== TG 19:0_18:1_18:1 ==

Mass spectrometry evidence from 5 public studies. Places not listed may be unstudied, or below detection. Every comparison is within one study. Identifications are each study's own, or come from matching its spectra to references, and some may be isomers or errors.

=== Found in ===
bone (Homo sapiens)	1 study
adrenal gland (Mus musculus)	1 study
liver (Mus musculus)	1 study
adipose tissue (Mus musculus)	1 study
blood plasma (Rattus norvegicus)	1 study

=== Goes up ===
blood plasma of rats fed a low-fat control diet | after meal vs before meal, control low-fat diet | 1.6-fold (n=10)
blood plasma of rats fed a high-fat diet | after meal vs before meal, high-fat diet | 1.9-fold (n=10)
blood plasma of rats fed a high-fat diet vs blood plasma of rats fed a low-fat control diet | high-fat diet vs low-fat control diet, before meal | 1.8-fold (n=10)
blood plasma of rats fed a high-fat diet vs blood plasma of rats fed a low-fat control diet | high-fat diet vs low-fat control diet, after meal | 2-fold (n=10)
liver of chow-fed mice | hepatocyte-specific Fitm2 knockout vs floxed control | 2.4-fold (n=5)